**uppS (Isoprenyl transferase) in Bacillus subtilis**

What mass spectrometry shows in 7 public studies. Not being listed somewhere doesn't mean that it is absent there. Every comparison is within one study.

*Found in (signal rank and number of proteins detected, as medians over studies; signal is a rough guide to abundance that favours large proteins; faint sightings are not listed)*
* pellicle biofilm; no. 920 of 2500 (1 study)
* cultured cells; no. 800 of 1700 (5 studies, 650 to 1200)

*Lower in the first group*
* subtilin-induced IsaA production (2 h) vs non-induced — crude membrane fraction of Bacillus subtilis 168 carrying pRAG3::isaA grown in LB medium — quantified only in non-induced (n=3)
* 3% ethanol (60 min) vs untreated, in stressosome deletion strain — Bacillus subtilis PY79 cells with clean deletion of rsbRA-rsbS and all other stressosome components — 1.5-fold (n=3)
* 3% ethanol (60 min) vs untreated, in rsbRA/rsbS stop-codon strain — Bacillus subtilis PY79 cells with stop codons in rsbRA and rsbS and deletion of other stressosome components — 1.9-fold (n=3)
* ymcA deletion vs (p)ppGpp0 parent, late exponential phase — Bacillus subtilis 168 cells grown in LB — 1.5-fold (n=4)
* 32 h vs 8 h of biofilm growth — pellicle biofilm of Bacillus subtilis NCIB 3610 — 1.5-fold (n=3)